## XP_017282941.1, 60S ribosomal protein L17 in Kryptolebias marmoratus

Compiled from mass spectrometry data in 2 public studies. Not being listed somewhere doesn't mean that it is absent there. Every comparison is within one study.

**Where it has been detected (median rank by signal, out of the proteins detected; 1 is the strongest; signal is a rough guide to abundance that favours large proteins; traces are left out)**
• liver; #140 of 800 (1 study)
• gonad; #220 of 370 (1 study)
• forebrain; #630 of 1200 (1 study)